Glycoprotein integral membrane protein 1 (Ginm1), Mus musculus

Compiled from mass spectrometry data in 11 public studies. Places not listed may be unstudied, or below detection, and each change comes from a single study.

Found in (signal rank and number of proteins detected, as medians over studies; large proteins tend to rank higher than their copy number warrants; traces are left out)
• tenocytes	rank 990 of 6200 (1 study)
• MEF cells	rank 1900 of 5100 (1 study)
• cortex	rank 4000 of 6700 (1 study)
• hippocampus	rank 4300 of 6800 (1 study)
• gonadal white adipocytes	rank 4800 of 7600 (1 study)
• ML-1 cells	rank 4700 of 7000 (1 study)

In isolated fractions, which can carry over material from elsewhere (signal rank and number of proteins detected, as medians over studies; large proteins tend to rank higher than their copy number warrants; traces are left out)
• gonadal white adipocytes, culture medium	rank 700 of 6900 (1 study)

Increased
• CD3/CD28 activation for 24 h vs non-stimulated, empty vector [primary CD4+ T cells from mice transduced with an empty vector]: 1.8× (n=4)
• CD3/CD28 activation for 48 h vs non-stimulated, empty vector [primary CD4+ T cells from mice transduced with an empty vector]: 2.6× (n=4)
• wild-type C. rodentium-attached cells (6 dpi) vs uninfected [EpCAM+ colonic epithelial cells sorted from distal colon of C57BL/6 mice]: 1.9× (n=3)
• CRM12 C. rodentium-attached cells (6 dpi) vs uninfected [EpCAM+ colonic epithelial cells sorted from distal colon of C57BL/6 mice]: 1.8× (n=3)
• CYLD-deficient vs wild-type, day 3 of reprogramming [mouse embryonic fibroblasts and early iPSC colonies during reprogramming with Yamanaka factors]: 2.8× (n=3)
• CYLD-deficient vs wild-type, day 4 of reprogramming [mouse embryonic fibroblasts and early iPSC colonies during reprogramming with Yamanaka factors]: 4.3× (n=3)
• IL-4 vs untreated [cultured primary mouse mast cells]: 2.4× (n=4)
• IgE and IL-4 vs untreated [cultured primary mouse mast cells]: 2.6× (n=4)
• IL-4 and IL-33 vs untreated [cultured primary mouse mast cells]: 2.5× (n=4)
• IgE, IL-4 and IL-33 vs untreated [cultured primary mouse mast cells]: 1.7× (n=4)
• bafilomycin A1 vs mock [MutuDC dendritic cell line from mouse]: quantified only in BafA1 (n=3)

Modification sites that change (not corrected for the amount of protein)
• T186 O-GalNAc glycosylation (Q91WR6): Galnt3 knockout vs wild type [submandibular gland of six-month-old female mice]: 1.6× higher (n=2)
• T212 O-GalNAc glycosylation (Q91WR6): Galnt3 knockout vs wild type [submandibular gland of six-month-old female mice]: 3.5× lower (n=2)
• T212 O-GalNAc glycosylation (Q91WR6): Galnt3 knockout vs wild type [submandibular gland of six-month-old male mice]: 2× lower (n=2)
• T26 O-GalNAc glycosylation (Q91WR6): Galnt3 knockout vs wild type [submandibular gland of six-month-old male mice]: 1.5× lower (n=2)